# Kif1a – Kinesin-like protein KIF1A, Rattus norvegicus

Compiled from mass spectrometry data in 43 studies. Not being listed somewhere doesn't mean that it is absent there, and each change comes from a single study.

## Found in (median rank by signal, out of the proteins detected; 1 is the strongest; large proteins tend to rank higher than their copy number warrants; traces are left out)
  neurointermediate lobe of pituitary | rank 540 of 7400 (2 studies, 480 to 610)
  cerebellum molecular layer | rank 630 of 5100 (1 study)
  cerebellar white matter | rank 650 of 4900 (1 study)
  frontal cortex | rank 820 of 5800 (2 studies, 580 to 1000)
  cortical neurons | rank 630 of 3300 (2 studies, 600 to 660)
  medial amygdala | rank 750 of 4500 (1 study)
  INS-1 cells | rank 790 of 5000 (1 study)
  hippocampus | rank 850 of 4400 (9 studies, middle half 600 to 1000)
  lateral septum | rank 800 of 3800 (1 study)
  trigeminal ganglion | rank 990 of 4800 (1 study)
  brain | rank 840 of 3400 (6 studies, 610 to 1800)
  spinal cord | rank 1100 of 6200 (3 studies, 1100 to 2000)
  medial prefrontal cortex | rank 1100 of 4500 (1 study)
  INS-1 832/13 cells | rank 940 of 3200 (1 study)
  neocortex | rank 990 of 3300 (1 study)
  cultured neuronal cells | rank 1700 of 6300 (1 study)
  nucleus accumbens | rank 1700 of 5900 (2 studies, 1000 to 2400)
  cardiac fibroblasts | rank 1300 of 2800 (1 study)
  INS-1E cells | rank 2100 of 6300 (2 studies, 1700 to 2600)
  PC12 cells | rank 1800 of 3700 (2 studies, 1600 to 2100)
  oligodendrocyte precursor cells | rank 2000 of 3400 (1 study)
  heart primordium | rank 3100 of 7200 (1 study)
  cardiomyocytes | rank 2000 of 3000 (1 study)
  skeletal muscle | rank 2400 of 3400 (1 study)
  lung | rank 3400 of 5100 (1 study)

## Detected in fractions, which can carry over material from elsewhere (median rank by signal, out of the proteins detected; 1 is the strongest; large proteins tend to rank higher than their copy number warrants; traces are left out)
  cultured neurons, membranes | rank 150 of 2300 (1 study)
  spermatids, manchette | rank 230 of 1700 (1 study)
  frontal cortex, synaptosomes | rank 660 of 6700 (1 study)
  hippocampus, synaptoneurosomes | rank 780 of 3800 (1 study)
  INS-1E cells, cytoplasm | rank 1300 of 6800 (1 study)

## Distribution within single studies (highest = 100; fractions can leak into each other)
  fractions of INS-1E cells: cytoplasm 100, whole 33, membranes 8, nucleus 7

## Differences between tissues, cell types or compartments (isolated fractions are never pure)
  cardiac fibroblasts vs cardiomyocytes, in Rattus norvegicus: 2.2-fold higher (n=3)
  cytoplasm vs total lysate, in Rattus norvegicus INS-1E cells: 2.2-fold higher (n=3)
  membrane fraction vs total lysate, in Rattus norvegicus INS-1E cells: 5.2-fold lower (n=3)
  nucleus vs total lysate, in Rattus norvegicus INS-1E cells: 4.7-fold lower (n=3)
  leg muscle vs kidney, in Rattus norvegicus: 1.9-fold higher (n=4)